## Escherichia coli hyaF Hydrogenase-1 operon protein HyaF [P19932]

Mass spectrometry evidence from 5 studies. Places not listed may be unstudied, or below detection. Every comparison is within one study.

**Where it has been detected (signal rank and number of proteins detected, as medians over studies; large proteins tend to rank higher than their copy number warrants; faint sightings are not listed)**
  cultured cells — #1300 of 2500 (3 studies, 1200 to 1500)
  biofilm — #1500 of 2300 (1 study)

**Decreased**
  fur deletion vs wild type, anaerobic growth — Escherichia coli K-12 MG1655 cells grown in MOPS glucose minimal medium — 13-fold (n=3)
  tolC ybjP double deletion vs wild type, stationary phase — Escherichia coli BW25113 cells grown in Mueller Hinton broth, stationary phase — 1.9-fold (n=3)